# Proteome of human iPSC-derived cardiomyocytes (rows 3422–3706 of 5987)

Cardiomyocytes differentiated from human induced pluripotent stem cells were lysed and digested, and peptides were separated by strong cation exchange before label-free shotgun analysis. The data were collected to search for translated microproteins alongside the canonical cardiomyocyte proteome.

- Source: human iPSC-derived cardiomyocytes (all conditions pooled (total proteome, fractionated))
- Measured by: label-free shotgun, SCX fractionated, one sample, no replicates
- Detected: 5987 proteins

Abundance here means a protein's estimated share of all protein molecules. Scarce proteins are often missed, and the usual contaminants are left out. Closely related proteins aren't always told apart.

gene name	protein id	abundance (ppm)
FASTKD1	Q53R41	7.5
NTMT1	Q9BV86	7.5
COMMD10	Q9Y6G5	7.5
PNP	P00491	7.5
HSPA2	P54652	7.5
EDNRA	P25101	7.5
EXTL3	O43909	7.5
PIP4K2A	P48426	7.5
STIM2	Q9P246	7.5
MICAL3	Q7RTP6	7.5
TMEM200C	A6NKL6	7.4
CAD	P27708	7.4
SPATA4	Q8NEY3	7.4
FKBP5	Q13451	7.4
WRNIP1	Q96S55	7.4
ZFPL1	O95159	7.4
DNAH1	Q9P2D7	7.4
C1orf50	Q9BV19	7.4
ATG3	Q9NT62	7.4
RAB3IP	Q96QF0	7.4
MAT1A	Q00266	7.4
WDR37	Q9Y2I8	7.4
ROCK1	Q13464	7.4
GPRIN3	Q6ZVF9	7.3
PTPRD	P23468	7.3
PDCL3	Q9H2J4	7.3
SEL1L	Q9UBV2	7.3
COLGALT2	Q8IYK4	7.3
PIGK	Q92643	7.3
SP3	Q02447	7.3
ARIH2	O95376	7.3
LETMD1	Q6P1Q0	7.3
DIP2A	Q14689	7.3
FITM1	A5D6W6	7.3
CCNDBP1	O95273	7.3
NRIP2	Q9BQI9	7.3
RAD51AP2	Q09MP3	7.3
TBC1D13	Q9NVG8	7.3
INTS14	Q96SY0	7.3
COL25A1	Q9BXS0	7.3
CHMP4A	Q9BY43	7.3
VAMP7	P51809	7.3
N4BP2	Q86UW6	7.2
OVCH1	Q7RTY7	7.2
PPP2R5E	Q16537	7.2
RIOX1	Q9H6W3	7.2
FIBP	O43427	7.2
NUP153	P49790	7.2
IGSF22	Q8N9C0	7.2
NDRG4	Q9ULP0	7.2
KNL1	Q8NG31	7.1
PRKAG1	P54619	7.1
SCRN2	Q96FV2	7.1
FASTKD5	Q7L8L6	7.1
AKAP1	Q92667	7.1
KRR1	Q13601	7.1
IFT74	Q96LB3	7.1
RCL1	Q9Y2P8	7.1
TNPO2	O14787	7.1
UQCC1	Q9NVA1	7.1
RRAGC/RRAGD	Q9HB90	7.1
XPO4	Q9C0E2	7.1
GNA13	Q14344	7.1
HNMT	P50135	7.1
GNB4	Q9HAV0	7.1
ITSN1	Q15811	7
TBL3	Q12788	7
AHNAK2	Q8IVF2	7
SPATS2L	Q9NUQ6	7
ATRX	P46100	7
NOL4	O94818	7
CCN2	P29279	7
SLC16A3	O15427	7
ARHGAP19	Q14CB8	7
GPRC5C	Q9NQ84	7
MTRES1	Q9P0P8	7
AKAP14	Q86UN6	7
AIF1L	Q9BQI0	7
EXOSC9	Q06265	7
CORO7/PAM16	P57737	7
KIAA1755	Q5JYT7	7
MLKL	Q8NB16	7
MTG1	Q9BT17	7
RNF2	Q99496	7
SIL1	Q9H173	7
RETREG2	Q8NC44	7
VCAN	P13611	7
CPD	O75976	7
FERMT1	Q9BQL6	6.9
EMC10	Q5UCC4	6.9
MROH2B	Q7Z745	6.9
APIP	Q96GX9	6.9
ZNF169	Q14929	6.9
NF2	P35240	6.9
MAP4K4	O95819	6.9
ATL3	Q6DD88	6.9
SCYL1	Q96KG9	6.9
MYH14	Q7Z406	6.9
BET1L	Q9NYM9	6.9
LRRC20	Q8TCA0	6.9
SENP3	Q9H4L4	6.9
SERPINB9	P50453	6.9
PROCA1	Q8NCQ7	6.9
MED4	Q9NPJ6	6.9
SNX1	Q13596	6.8
ERCC3	P19447	6.8
DDX27	Q96GQ7	6.8
HSPB6	O14558	6.8
NBAS	A2RRP1	6.8
CDKN2AIPNL	Q96HQ2	6.8
PYM1	Q9BRP8	6.8
PTK2	Q05397	6.8
GINS4	Q9BRT9	6.8
ARMCX6	Q7L4S7	6.8
CCDC85C	A6NKD9	6.8
CDH23	Q9H251	6.8
STAT5B	P51692	6.8
CCDC43	Q96MW1	6.8
MYO1B	O43795	6.8
NOD1	Q9Y239	6.8
CLEC11A	Q9Y240	6.7
MTPAP	Q9NVV4	6.7
SLC16A7	O60669	6.7
ABCF2	Q9UG63	6.7
PIP4K2C	Q8TBX8	6.7
BARD1	Q99728	6.7
RBIS	Q8N0T1	6.7
CTNNBIP1	Q9NSA3	6.7
VMP1	Q96GC9	6.7
IRX1	P78414	6.6
ERG28	Q9UKR5	6.6
DNTTIP2	Q5QJE6	6.6
HSPBP1	Q9NZL4	6.6
APPL1	Q9UKG1	6.6
UTP14A	Q9BVJ6	6.6
MED20	Q9H944	6.6
RANBP9	Q96S59	6.5
CDKN2AIP	Q9NXV6	6.5
DAB1	O75553	6.5
CIMIP2C	B8ZZ55	6.5
RRAGA/RRAGB	Q7L523	6.5
TCF25	Q9BQ70	6.5
MIEN1	Q9BRT3	6.5
MINPP1	Q9UNW1	6.5
CD46	P15529	6.5
MSI1	O43347	6.5
UBE2Z	Q9H832	6.5
ARHGAP45	Q92619	6.5
RBM42	Q9BTD8	6.5
VPS4B	O75351	6.5
TCEB3CL2	A6NLF2	6.4
EML5	Q05BV3	6.4
CDK6	Q00534	6.4
MAPK9	P45984	6.4
ABCA9	Q8IUA7	6.4
SZRD1	Q7Z422	6.4
VEZT	Q9HBM0	6.4
ZNF473	Q8WTR7	6.4
COL5A2	P05997	6.4
PTDSS1	P48651	6.4
WDR43	Q15061	6.4
TRIP12	Q14669	6.4
TXNDC2	Q86VQ3	6.4
SLC7A1	P30825	6.4
MROH5	Q6ZUA9	6.4
OXSM	Q9NWU1	6.4
DNAH14	Q0VDD8	6.3
GALM	Q96C23	6.3
ZC3HC1	Q86WB0	6.3
RPTOR	Q8N122	6.3
PBLD	P30039	6.3
PTPN23	Q9H3S7	6.3
RABEP1	Q15276	6.3
FHIT	P49789	6.3
BOLA3	Q53S33	6.3
HLA-A	P04439	6.3
PAXX	Q9BUH6	6.3
SQLE	Q14534	6.2
MPRIP	Q6WCQ1	6.2
GLI1	P08151	6.2
CNOT3	O75175	6.2
FUT11	Q495W5	6.2
LRRK2	Q5S007	6.2
FAM98A	Q8NCA5	6.2
KIAA2012	Q0VF49	6.2
OVOS1	Q6IE37	6.2
GPX7	Q96SL4	6.2
DHX29	Q7Z478	6.2
PDCD11	Q14690	6.2
PRKAB2	O43741	6.2
PML	P29590	6.2
SLIT3	O75094	6.2
INTS10	Q9NVR2	6.2
MVP	Q14764	6.1
UBFD1	O14562	6.1
RWDD4	Q6NW29	6.1
BRD3	Q15059	6.1
SAR1B	Q9Y6B6	6.1
EGFL7	Q9UHF1	6.1
HPF1	Q9NWY4	6.1
C11orf68	Q9H3H3	6.1
EPHB3	P54753	6.1
UNG	P13051	6.1
LGR4	Q9BXB1	6.1
POFUT2	Q9Y2G5	6.1
MDP1	Q86V88	6.1
HABP4	Q5JVS0	6.1
BAG1	Q99933	6.1
RNF40	O75150	6.1
CEP250	Q9BV73	6
AMPD2	Q01433	6
UBXN4	Q92575	6
ADSS1	Q8N142	6
NIBAN1	Q9BZQ8	6
LRRC10	Q5BKY1	6
NIPBL	Q6KC79	6
OSBPL9	Q96SU4	6
SUPT6H	Q7KZ85	6
STAG2	Q8N3U4	6
PRRC2C	Q9Y520	6
HSPA12A	O43301	6
HACD2	Q6Y1H2	6
PNPLA8	Q9NP80	6
KLHL31	Q9H511	6
OGA	O60502	5.9
VNN1	O95497	5.9
THOC7	Q6I9Y2	5.9
DDX24	Q9GZR7	5.9
STAG1	Q8WVM7	5.9
IGSF9B	Q9UPX0	5.9
MAN2C1	Q9NTJ4	5.9
UBE4B	O95155	5.9
ARL8A	Q96BM9	5.9
ATE1	O95260	5.9
SRBD1	Q8N5C6	5.9
PDS5A	Q29RF7	5.9
ZCCHC8	Q6NZY4	5.9
ZNF24	P17028	5.9
RSRC2	Q7L4I2	5.9
REEP1	Q9H902	5.9
PCID2	Q5JVF3	5.9
RRP1	P56182	5.9
MAP1A	P78559	5.8
IQGAP1	P46940	5.8
CRTAP	O75718	5.8
BROX	Q5VW32	5.8
INTS7	Q9NVH2	5.8
DNMT1	P26358	5.8
NOC3L	Q8WTT2	5.8
DIP2B	Q9P265	5.8
NUP214	P35658	5.8
LPIN1	Q14693	5.8
EML2	O95834	5.8
CKS2	P33552	5.8
LAMA4	Q16363	5.8
KIRREL1	Q96J84	5.8
DHX36	Q9H2U1	5.8
QSOX1	O00391	5.8
AGO2	Q9UKV8	5.7
CYP4F11	Q9HBI6	5.7
ROCK2	O75116	5.7
SLC25A17	O43808	5.7
EXOSC3	Q9NQT5	5.7
PMM1	Q92871	5.7
MAP1S	Q66K74	5.7
GAB1	Q13480	5.7
GIT2	Q14161	5.7
SETD3	Q86TU7	5.7
PES1	O00541	5.7
RAP2A	P10114	5.7
FBXO8	Q9NRD0	5.7
CHMP3	Q9Y3E7	5.7
RABGGTA	Q92696	5.7
INPPL1	O15357	5.7
ENSA	O43768	5.7
TNPO3	Q9Y5L0	5.7
LEO1	Q8WVC0	5.7
DNA2	P51530	5.6
SCN5A	Q14524	5.6
TRPM2	O94759	5.6
RANBP6	O60518	5.6
P3H4	Q92791	5.6
OLFM1	Q99784	5.6
PDE3B	Q13370	5.6
ABCB7	O75027	5.6